# Whole-worm proteome of Caenorhabditis elegans vhl-1(ok161) mutants compared with wild type

Young adult C. elegans carrying the vhl-1(ok161) loss-of-function allele were compared with wild-type N2 worms by label-free proteomics of whole animals. VHL-1 is the substrate-recognition part of an E3 ubiquitin ligase that marks the oxygen-sensing transcription factor HIF-1 for degradation. Without it, HIF-1 accumulates and switches on its hypoxia-response genes even at normal oxygen.

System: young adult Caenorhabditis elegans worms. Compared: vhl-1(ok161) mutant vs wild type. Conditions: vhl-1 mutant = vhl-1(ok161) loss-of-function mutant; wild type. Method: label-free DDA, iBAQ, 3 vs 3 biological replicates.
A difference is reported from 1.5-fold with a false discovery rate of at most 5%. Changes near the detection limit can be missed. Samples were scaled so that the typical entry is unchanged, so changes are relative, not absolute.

Of 5146 proteins compared, 145 were higher and 109 lower in “vhl-1 mutant” than in “wild type”.

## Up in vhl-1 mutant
• mpst-3, Sulfurtransferase [Q9XTW9]	43×, 3/3 agree
• endu-2, EndoU domain-containing protein [Q9GYM9]	35×, 3/3 agree
• comt-4, O-methyltransferase [Q965W4]	27×, 3/3 agree
• pcp-2, Peptidase S28 [G5EFJ8]	16×, 3/3 agree
• irg-5, CUB-like domain-containing protein [O02357]	15×, 3/3 agree
• CELE_H20E11.3, CUB-like domain-containing protein [H2KYG0]	15×, 3/3 agree
• clec-70, C-type lectin domain-containing protein [Q9N3X0]	14×, 3/3 agree
• asp-14, Peptidase A1 domain-containing protein [Q94271]	13×, 3/3 agree
• dct-17, CUB-like domain-containing protein [Q52GX8]	13×, 3/3 agree
• irg-4, CUB-like domain-containing protein [Q19223]	12×, 3/3 agree
• CELE_F08F3.4, L-threonine 3-dehydrogenase, mitochondrial [Q22945]	11×, 3/3 agree
• irg-1, Protein irg-1 [O16327]	11×, 3/3 agree
• ugt-65, UDP-glucuronosyltransferase [Q19222]	11×, 3/3 agree
• CELE_F43H9.4, Glycine N-acyltransferase-like protein [Q95ZT6]	10×, 3/3 agree
• ech-9, Enoyl-CoA Hydratase [A0A061AKU6]	9×, 3/3 agree
• mbug-1, CUB-like domain-containing protein [G5EC22]	7×, 3/3 agree
• CELE_Y38E10A.17, DUF3945 domain-containing protein [Q9NAJ4]	6.9×, 3/3 agree
• tyr-2, ShKT domain-containing protein [Q9XUS8]	6.7×, 3/3 agree
• ugt-18, UDP-glucuronosyltransferase [Q23323]	6.1×, 3/3 agree
• rskn-1, Putative ribosomal protein S6 kinase alpha-1 [Q21734]	5.6×, 3/3 agree
• C49C8.5, Fibrinogen C-terminal domain-containing protein [Q18705]	5.5×, 3/3 agree
• CELE_F21D5.3, Multicopper oxidase [Q19687]	5.4×, 3/3 agree
• gld-3, Defective in germ line development protein 3 [Q95ZK7]	5.3×, 3/3 agree
• fat-4, Delta(5) fatty acid desaturase fat-4 [G5EG11]	5.1×, 3/3 agree
• CELE_R07E5.7, Uncharacterized protein [Q21821]	5×, 3/3 agree
• ugt-48, Putative UDP-glucuronosyltransferase ugt-48 [Q18081]	4.9×, 3/3 agree
• mex-1, C3H1-type domain-containing protein [G5ECB9]	4.8×, 3/3 agree
• fat-1, Omega-3 fatty acid desaturase fat-1 [Q9NEQ0]	4.8×, 3/3 agree
• semo-1, Methanethiol oxidase [Q9XXF9]	4.7×, 3/3 agree
• phy-2, Prolyl 4-hydroxylase subunit alpha-2 [Q20065]	4.7×, 3/3 agree
• CELE_T21H3.1, Fungal lipase-type domain-containing protein [H2KZV5]	4.7×, 3/3 agree
• CELE_Y39E4B.5, Major facilitator superfamily (MFS) profile domain-containing protein [Q9U2K5]	4.6×, 3/3 agree
• C34H4.1, Amine oxidase [O45144]	4.5×, 3/3 agree
• clec-65, C-type lectin domain-containing protein [O45443]	4.4×, 3/3 agree
• exos-2, Exosome complex component RRP4 homolog [Q95XD0]	4.4×, 3/3 agree
• CELE_F54E2.1, CUB_2 domain-containing protein [Q9TXK1]	4.3×, 3/3 agree
• kola-4, VWFA domain-containing protein [Q9XUT9]	4.1×, 3/3 agree
• pgp-6, p-GlycoProtein related [G1K0X0]	4×, 3/3 agree
• CELE_K08D8.6, CUB_2 domain-containing protein [M1Z859]	4×, 3/3 agree
• C29F3.7, CUB-like domain-containing protein [O17616]	3.9×, 3/3 agree
• cysl-2, Bifunctional L-3-cyanoalanine synthase/cysteine synthase [O45679]	3.9×, 3/3 agree
• Q95ZJ9, 5-nucleotidase	3.9×, 3/3 agree
• pcp-4, Prolyl Carboxy Peptidase like [Q9GRV9]	3.8×, 3/3 agree
• npp-4, Nucleoporin p58/p45 [Q9XWK3]	3.7×, 3/3 agree
• CELE_Y46D2A.2, CUB_2 domain-containing protein [Q9N4X1]	3.7×, 3/3 agree
• fbxa-105, F-box domain-containing protein [O17054]	3.6×, 3/3 agree
• hrpa-2, RRM domain-containing protein [H2L0D0]	3.5×, 3/3 agree
• ddo-1, D-aspartate oxidase 1 [O45307]	3.5×, 3/3 agree
• cat-4, GTP cyclohydrolase 1 [Q19980]	3.5×, 3/3 agree
• egg-1, LDL receptor repeat-containing protein egg-1 [Q09967]	3.4×, 3/3 agree
• ethe-1, Metallo-beta-lactamase domain-containing protein [O17636]	3.2×, 3/3 agree
• CELE_F35E12.10, CUB-like domain-containing protein [O02362]	3.1×, 3/3 agree
• CELE_T19D12.4, VWFA domain-containing protein [O76836]	3.1×, 3/3 agree
• ctsa-2, Carboxypeptidase [Q94269]	3.1×, 3/3 agree
• asp-5, Peptidase A1 domain-containing protein [O01532]	3×, 3/3 agree
• lin-5, Spindle apparatus protein lin-5 [P45970]	3×, 3/3 agree
• nit-1, CN hydrolase domain-containing protein [Q23384]	3×, 3/3 agree
• CELE_T01D3.6, IgGFc-binding protein-like [G5EEP7]	2.9×, 3/3 agree
• rips-1, Methyltransferase domain-containing protein [O01593]	2.8×, 3/3 agree
• sulp-7, Anion transporter SULP-7d [G5EC30]	2.8×, 3/3 agree
• lys-1, Lysozyme-like protein 1 [O62415]	2.8×, 3/3 agree
• ctsa-4.2, Carboxypeptidase [O76725]	2.7×, 3/3 agree
• asp-3, Aspartic protease 3 [P55956]	2.7×, 3/3 agree
• eppl-1, Ethanolamine-phosphate phospho-lyase homolog 1 [P91408]	2.6×, 3/3 agree
• lec-10, Galectin [G5EBV4]	2.6×, 3/3 agree
• tatn-1, Tyrosine aminotransferase [Q93703]	2.6×, 3/3 agree
• rnp-8, RRM domain-containing protein [O61711]	2.5×, 3/3 agree
• spn-4, PIP-1 [G5EF02]	2.5×, 3/3 agree
• cysl-3, Cysteine synthase 3 [O01592]	2.5×, 3/3 agree
• pmt-1, Phosphoethanolamine N-methyltransferase 1 [Q23552]	2.5×, 3/3 agree
• fat-6, Delta(9)-fatty-acid desaturase fat-6 [G5EGN2]	2.4×, 3/3 agree
• C13B4.1, DOMON domain-containing protein [O45247]	2.4×, 3/3 agree
• fath-1, Fatty acid 2-hydroxylase [Q9XVS0]	2.4×, 3/3 agree
• CELE_E04F6.15, DeHydrogenases, Short chain [Q95QN9]	2.3×, 3/3 agree
• C32E8.9, Ethylmalonyl-CoA decarboxylase [P91130]	2.3×, 3/3 agree
• CELE_Y58A7A.1, Copper transport protein [D6RYD3]	2.3×, 3/3 agree
• tac-1, Transforming acid coiled-coil-containing protein 1 [G5ECG0]	2.3×, 3/3 agree
• F26H9.5, Probable phosphoserine aminotransferase [P91856]	2.3×, 3/3 agree
• pycr-4, Putative pyrroline-5-carboxylate reductase 4 [Q20848]	2.3×, 3/3 agree
• CELE_Y53G8B.2, Acyltransferase [Q9N4S3]	2.2×, 3/3 agree
• dpy-18, Prolyl 4-hydroxylase subunit alpha-1 [Q10576]	2.2×, 3/3 agree
• him-3, HORMA domain-containing protein [G5EBG0]	2.2×, 3/3 agree
• R102.4, Uncharacterized protein R102.4 [Q21890]	2.2×, 3/3 agree
• daf-36, Cholesterol 7-desaturase [Q17938]	2.2×, 3/3 agree
• Q6BET1, Hexokinase	2.2×, 3/3 agree
• Y75B8A.31, FAM172 family protein homolog Y75B8A.31 [Q9XW78]	2.1×, 3/3 agree
• mboa-3, Lysophospholipid acyltransferase [G5EC53]	2.1×, 3/3 agree
• bigr-1, HAD family phosphatase [O17860]	2.1×, 3/3 agree
• lias-1, Lipoyl synthase, mitochondrial [Q21452]	2.1×, 3/3 agree
• lin-41, Protein lin-41 [Q9U489]	2.1×, 3/3 agree
• pah-1, Phenylalanine-4-hydroxylase [P90925]	2.1×, 3/3 agree
• acox-1.5, Probable acyl-coenzyme A oxidase acox-1.5 [P34355]	2.1×, 3/3 agree
• efk-1, Eukaryotic elongation factor 2 kinase [O01991]	2.1×, 3/3 agree
• cbd-1, Chitin-binding domain protein cbd-1 [O45599]	2.1×, 3/3 agree
• ifet-1, Translational repressor ifet-1 [Q20898]	2×, 3/3 agree
• T16G12.1, Putative aminopeptidase-2 [Q22531]	2×, 3/3 agree
• glh-2, ATP-dependent RNA helicase glh-2 [Q966L9]	2×, 3/3 agree
• pck-1, Phosphoenolpyruvate carboxykinase [GTP] [O44906]	2×, 3/3 agree
• sptl-2, Serine palmitoyltransferase 2 [Q20375]	1.9×, 3/3 agree
• sqrd-1, Sulfide:quinone oxidoreductase, mitochondrial [C6KRP5]	1.9×, 3/3 agree
• ugt-29, glucuronosyltransferase [H2L0C9]	1.9×, 3/3 agree
• hpo-6, CUB_2 domain-containing protein [Q95Y17]	1.9×, 3/3 agree
• CELE_R09H10.5, EGF-like domain-containing protein [Q21884]	1.9×, 3/3 agree
• CELE_ZC443.1, NADP-dependent oxidoreductase domain-containing protein [Q23320]	1.9×, 3/3 agree
• T13F2.2, Putative RNA polymerase II transcriptional coactivator [Q94045]	1.8×, 3/3 agree
• ckb-4, Choline/ethanolamine kinase [Q9GZF3]	1.8×, 3/3 agree
• phdh-1, D-3-phosphoglycerate dehydrogenase [O17626]	1.8×, 3/3 agree
• pno-1, RNA-binding protein pno-1 [O18216]	1.8×, 3/3 agree
• elo-2, Long chain fatty acid elongase 2 [Q9XVQ9]	1.8×, 3/3 agree
• hcp-1, HoloCentric chromosome binding Protein [O76447]	1.7×, 3/3 agree
• sur-5, Acetoacetyl-CoA synthetase [Q21166]	1.7×, 3/3 agree
• cey-3, CSD domain-containing protein [P91398]	1.7×, 3/3 agree
• txdc-12.1, Thioredoxin domain-containing protein [Q9NA78]	1.7×, 3/3 agree
• Y105C5B.9, Phytanoyl-CoA dioxygenase domain-containing protein 1 homolog [Q9NAM7]	1.7×, 3/3 agree
• CELE_F46G10.1, BTB domain-containing protein [Q20476]	1.7×, 3/3 agree
• CELE_Y32F6A.5, Retinoid-inducible serine carboxypeptidase [G5EDP0]	1.7×, 3/3 agree
• alh-13, Probable delta-1-pyrroline-5-carboxylate synthase [P54889]	1.6×, 3/3 agree
• ctg-1, Protein ctg-1 [O17907]	1.6×, 3/3 agree
• rps-5, Small ribosomal subunit protein uS7 [P49041]	1.6×, 3/3 agree
• let-268, Multifunctional procollagen lysine hydroxylase and glycosyltransferase [Q20679]	1.6×, 3/3 agree
• pbs-2, Proteasome subunit beta type [O62102]	1.6×, 3/3 agree
• CELE_F10A3.17, DUF38 domain-containing protein [A7LPJ5]	1.6×, 3/3 agree
• nst-1, Guanine nucleotide-binding protein-like 3 homolog [Q21086]	1.6×, 3/3 agree
• rsu-1, Ras suppressor protein 1 [Q09497]	1.6×, 3/3 agree
• nspg-10, Secreted protein [Q19591]	1.5×, 3/3 agree
• ldh-1, L-lactate dehydrogenase [Q27888]	1.5×, 3/3 agree
• cgh-1, ATP-dependent RNA helicase cgh-1 [Q95YF3]	1.5×, 3/3 agree
• rps-12, Small ribosomal subunit protein eS12 [P49196]	1.5×, 3/3 agree
• hpo-19, NADH-cytochrome b5 reductase [O16521]	1.5×, 3/3 agree
• mrps-6, Small ribosomal subunit protein bS6m [O61791]	1.5×, 3/3 agree

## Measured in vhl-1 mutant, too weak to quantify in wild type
• gst-19, glutathione transferase [Q93701]	3/3 replicates
• CELE_F22B5.4, Mitochondrial cytochrome c oxidase subunit VIa [Q19708]	3/3 replicates
• cylc-2, Lipoprotein [Q93370]	3/3 replicates
• clec-210, C-type lectin domain-containing protein [Q9TXW7]	3/3 replicates
• puf-7/puf-6, Pumilio domain-containing protein 7 [O44169]	3/3 replicates
• CELE_ZK795.2, DsbC domain-containing protein [O62520]	3/3 replicates
• CELE_Y54G2A.45, Fungal lipase-type domain-containing protein [Q4R165]	3/3 replicates
• C32H11.4, CUB-like domain-containing protein [Q9XUH7]	3/3 replicates
• fat-3, Delta(6)-fatty-acid desaturase fat-3 [Q23221]	3/3 replicates
• col-71, Cuticle collagen 71 [Q9N4U2]	3/3 replicates
• CELE_H20E11.2, CUB-like domain-containing protein [Q9TYZ0]	3/3 replicates
• sng-1, Synaptogyrin homolog 1 [O76735]	3/3 replicates
• hif-1, Hypoxia-inducible factor 1 [G5EGD2]	3/3 replicates
• tgn-38, Trans-Golgi network integral membrane protein 2 [G5EFW0]	3/3 replicates
• CELE_Y55F3AM.11, Methyltransferase FkbM domain-containing protein [Q9N365]	3/3 replicates

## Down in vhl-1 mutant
• pud-4, Up-regulated in Daf-2 domain-containing protein [M1ZJ62]	34×, 3/3 agree
• CELE_F21C10.10, 3-hydroxyacyl-CoA dehydrogenase NAD binding domain-containing protein [Q19660]	21×, 3/3 agree
• pud-3, 5C820 [G5EEV5]	21×, 3/3 agree
• nnt-1, NAD(P) transhydrogenase, mitochondrial [Q18031]	18×, 3/3 agree
• fat-7, Delta(9)-fatty-acid desaturase fat-7 [G5EGH6]	16×, 3/3 agree
• mlt-11, Papilin [C1P658]	12×, 3/3 agree
• aagr-1, P-type domain-containing protein [Q19004]	12×, 3/3 agree
• cpg-24, Chondroitin sulfate proteoglycan 4 [Q8WSN8]	9.7×, 3/3 agree
• ccpp-1, Cytosolic carboxypeptidase 1 [O76373]	8.1×, 2/2 agree
• rpl-36A, Large ribosomal subunit protein eL42 [P48166]	6.2×, 3/3 agree
• CELE_F23D12.11, GLOBIN domain-containing protein [C6KRL2]	6×, 3/3 agree
• fat-5, Delta(9)-fatty-acid desaturase fat-5 [G5ED44]	5.4×, 3/3 agree
• CELE_T13F3.6, T20D4.11-like domain-containing protein [O18089]	5.4×, 3/3 agree
• aakg-1, CBS domain-containing protein [Q9BHL6]	5.4×, 3/3 agree
• clec-266, C-type lectin domain-containing protein [H2KZ06]	5×, 3/3 agree
• ttr-30, TransThyretin-Related family domain [Q22341]	5×, 2/2 agree
• dct-11, DAF-16/FOXO Controlled, germline Tumor affecting [Q23190]	5×, 3/3 agree
• CELE_F13H8.3, Inosine/uridine-preferring nucleoside hydrolase domain-containing protein [Q19431]	4.9×, 3/3 agree
• B0035.13, Fungal lipase-type domain-containing protein [Q17437]	4.4×, 3/3 agree
• col-8, Cuticle collagen 8 [P18833]	4.2×, 3/3 agree
• CELE_D1086.3, T20D4.11-like domain-containing protein [O17725]	4×, 3/3 agree
• gst-29, glutathione transferase [Q9NAB1]	3.8×, 2/2 agree
• B0272.4, Uncharacterized protein B0272.4 [P41942]	3.5×, 3/3 agree
• adh-1, Alcohol dehydrogenase 1 [Q17334]	3.5×, 3/3 agree
• nhr-35, Nuclear hormone receptor family member nhr-35 [Q17771]	3.4×, 3/3 agree
• CELE_PDB1.1, Cation efflux protein cytoplasmic domain-containing protein [H2KZN1]	3.4×, 3/3 agree
• srdh-1, L-serine deaminase [Q21080]	3.4×, 3/3 agree
• cox-7c, Cytochrome c oxidase polypeptide VIIc [O18687]	3.3×, 3/3 agree
• nep-22, Neprilysin [Q22763]	3.2×, 3/3 agree
• CELE_F55H12.4, DB domain-containing protein [P90889]	3.2×, 3/3 agree
• mrps-14, Small ribosomal subunit protein uS14m [P49391]	3.1×, 3/3 agree
• sfxn-2, Sideroflexin [Q09972]	3.1×, 3/3 agree
• ned-8, Ubiquitin-like protein NEDD8 [Q93725]	3.1×, 2/2 agree
• cest-2.1, Carboxylesterase type B domain-containing protein [G5EDJ7]	3×, 3/3 agree
• rtfo-1, RNA polymerase-associated protein RTF1 homolog [G5EBY0]	2.8×, 3/3 agree
• C05C8.7, mannose-6-phosphate isomerase [O16315]	2.8×, 3/3 agree
• pdk-1, 3-phosphoinositide-dependent protein kinase 1 [Q9Y1J3]	2.8×, 3/3 agree
• icl-1, Bifunctional glyoxylate cycle protein [Q10663]	2.7×, 3/3 agree
• C53D6.7, Galectin [Q18813]	2.7×, 3/3 agree
• ttr-59, Transthyretin-like family protein [H2KYJ2]	2.6×, 3/3 agree
• slc-36.5, Amino acid transporter transmembrane domain-containing protein [Q18595]	2.6×, 3/3 agree
• CELE_F17E9.4, TransThyretin-Related family domain [O61522]	2.5×, 3/3 agree
• CELE_Y51A2D.18, Major facilitator superfamily (MFS) profile domain-containing protein [Q9XXQ4]	2.5×, 3/3 agree
• CELE_W01F3.2, Uncharacterized protein [O62390]	2.5×, 3/3 agree
• nep-1, Neprilysin-1 [Q18673]	2.5×, 3/3 agree
• CELE_F58B4.5, CHK kinase-like domain-containing protein [Q20974]	2.5×, 3/3 agree
• hex-1, Beta-hexosaminidase A [Q22492]	2.5×, 3/3 agree
• hrg-10, DUF833-domain-containing protein [Q9U1Q8]	2.4×, 3/3 agree
• msa-1, Transmembrane protein [P91844]	2.4×, 3/3 agree
• CELE_Y105C5B.5, DUF4440 domain-containing protein [Q9U315]	2.4×, 3/3 agree
• lfi-1, Rootletin-like coiled-coil domain-containing protein [H2L0I3]	2.4×, 3/3 agree
• CELE_T05C3.6, PLD phosphodiesterase domain-containing protein [H2KZ05]	2.4×, 3/3 agree
• ddo-2, D-aspartate oxidase 2 [Q19564]	2.4×, 3/3 agree
• sod-1, Superoxide dismutase [Cu-Zn] [P34697]	2.3×, 3/3 agree
• CELE_F39H12.3, RIIa domain-containing protein [Q20199]	2.3×, 3/3 agree
• CELE_T19B10.2, DUF19 domain-containing protein [Q22562]	2.3×, 3/3 agree
• lro-1, Lysosome-Related Organelle protein [Q23179]	2.2×, 3/3 agree
• CELE_W02H5.8, Triokinase/FMN cyclase [Q9N5C4]	2.2×, 3/3 agree
• prpf-4, Serine/threonine-protein kinase PRP4 homolog [Q19727]	2.2×, 3/3 agree
• CELE_R13H4.2, Uncharacterized protein [A5Z2W3]	2.1×, 3/3 agree
• mpc-2, Probable mitochondrial pyruvate carrier 2 [O01578]	2.1×, 3/3 agree
• dct-16, DAF-16/FOXO Controlled, germline Tumor affecting [Q9XX57]	2×, 3/3 agree
• dhrs-4, Dehydrogenase/reductase SDR family member 4 [G5EGA6]	2×, 3/3 agree
• sams-4, Probable S-adenosylmethionine synthase 4 [P50306]	2×, 3/3 agree
• poml-3, SMP-30/Gluconolactonase/LRE-like region domain-containing protein [B1V898]	2×, 3/3 agree
• msp-32, Major sperm protein 32 [P53018]	1.9×, 3/3 agree
• CELE_D1005.2, UTP--glucose-1-phosphate uridylyltransferase [Q18910]	1.9×, 3/3 agree
• ule-5, Uterine Lumin Expressed/locailized [Q9XWT3]	1.9×, 3/3 agree
• anp-1, Aminopeptidase [Q1HB04]	1.9×, 3/3 agree
• swsn-4, SWI/SNF chromatin remodeling complex core catalytic subunit swsn-4 [G5EF53]	1.8×, 3/3 agree
• lipl-7, Lipase [O17766]	1.8×, 3/3 agree
• msra-1, peptide-methionine (S)-S-oxide reductase [O02089]	1.8×, 3/3 agree
• CELE_W01A11.1, Epoxide hydrolase [Q23068]	1.8×, 3/3 agree
• fcp-1, RNA polymerase II subunit A C-terminal domain phosphatase [Q95QG8]	1.8×, 3/3 agree
• hach-1, 3-hydroxyisobutyryl-CoA hydrolase, mitochondrial [Q8MNT7]	1.8×, 3/3 agree
• mrg-1, Mortality factor related protein 1 [A7DTF0]	1.8×, 3/3 agree
• cyp-25a2, Cytochrome P450 [Q27476]	1.8×, 3/3 agree
• pud-2.1, Up-regulated in Daf-2 domain-containing protein [G5EBF3]	1.8×, 3/3 agree
• gln-3, Glutamine synthetase [Q9U307]	1.7×, 3/3 agree
• rbm-39, RRM domain-containing protein [Q8MXS6]	1.7×, 3/3 agree
• CELE_F36A2.7, Cytochrome c oxidase subunit 4 [P90860]	1.7×, 3/3 agree
• alh-9, Putative aldehyde dehydrogenase family 7 member A1 homolog [P46562]	1.7×, 3/3 agree
• glrx-22, Glutaredoxin domain-containing protein [Q3Y400]	1.7×, 3/3 agree
• tbh-1, Tyramine beta-hydroxylase [Q9XTQ6]	1.7×, 3/3 agree
• vwa-8, VWFA domain-containing protein [Q19346]	1.7×, 3/3 agree
• idhg-2, Isocitrate dehydrogenase [Q95YD8]	1.7×, 3/3 agree
• dhs-25, (3R)-3-hydroxyacyl-CoA dehydrogenase [Q19246]	1.6×, 3/3 agree
• oatr-1, Probable ornithine aminotransferase, mitochondrial [Q18040]	1.6×, 3/3 agree
• gst-42, Probable maleylacetoacetate isomerase [Q18938]	1.6×, 3/3 agree
• hadb-1, Probable 3-ketoacyl-CoA thiolase [P34255]	1.6×, 3/3 agree
• cpt-2, Calponin-homology (CH) domain-containing protein [G5ECS9]	1.6×, 3/3 agree
• CELE_Y7A5A.1, Delta(24)-sterol reductase [Q9XVZ2]	1.6×, 3/3 agree
• ech-4, Delta(3),Delta(2)-enoyl-CoA isomerase [Q09603]	1.6×, 3/3 agree
• misc-1, Mitochondrial 2-oxoglutarate/malate carrier protein [P90992]	1.6×, 3/3 agree
• ckc-1, ethanolamine kinase [Q86MJ6]	1.5×, 3/3 agree
• acp-6, Histidine phosphatase family protein [Q9GUF2]	1.5×, 3/3 agree
• pgm-2, Phosphoglucomutase-2 [O45934]	1.5×, 3/3 agree

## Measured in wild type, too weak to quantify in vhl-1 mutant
• ftn-1, Ferritin [O16453]	3/3 replicates
• cpr-4, Cathepsin B-like cysteine proteinase 4 [P43508]	3/3 replicates
• CELE_F13H10.8, Small subunit of serine palmitoyltransferase [Q1ZXU7]	3/3 replicates
• CELE_T02E9.5, Secreted protein [Q9U382]	3/3 replicates
• hmit-1.3, Proton myo-inositol cotransporter hmit-1.3 [Q21455]	3/3 replicates
• ceh-20, Homeobox protein ceh-20 [P41779]	3/3 replicates
• CELE_F11G11.4, Uncharacterized protein [P91246]	3/3 replicates
• CELE_T05E12.3, BTB domain-containing protein [Q9XUR6]	3/3 replicates
• C35A5.11, DUF281 domain-containing protein [Q5FC61]	3/3 replicates
• dpy-14, COLlagen structural [G5EEB6]	3/3 replicates
• R04B3.2, Putative N(4)-(beta-N-acetylglucosaminyl)-L-asparaginase [Q21697]	3/3 replicates
• CELE_F08G12.1, Rab-like protein 6 [Q19210]	3/3 replicates

HIF-1 itself was detected only in the mutant, which is the expected consequence of losing VHL-1. Ferritin (ftn-1) was not detected in the mutant, in line with HIF-1 repressing this gene. Several fatty-acid desaturases changed in opposite directions (fat-1, fat-4 and fat-6 higher; fat-5 and fat-7 lower). Some germline RNA-binding proteins such as gld-3 and mex-1 were also higher, which could partly reflect differences in germline content between the strains.